**SPCC306.02c (PRA1-like protein), Schizosaccharomyces pombe [Q9UUN5]**

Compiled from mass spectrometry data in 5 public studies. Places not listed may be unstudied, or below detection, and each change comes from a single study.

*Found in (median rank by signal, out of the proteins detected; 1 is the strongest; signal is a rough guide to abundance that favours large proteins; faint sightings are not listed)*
* cultured cells  no. 830 of 2400 (3 studies, 670 to 940)

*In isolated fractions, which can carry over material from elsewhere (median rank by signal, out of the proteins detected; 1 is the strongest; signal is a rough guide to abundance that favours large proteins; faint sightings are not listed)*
* cultured cells, culture medium  no. 430 of 2800 (1 study)

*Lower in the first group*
* phosphate-free medium for 12 h vs before starvation, in Schizosaccharomyces pombe whole-cell lysates: 1.3×
* phosphate-free medium for 24 h vs before starvation, in Schizosaccharomyces pombe whole-cell lysates: 1.9×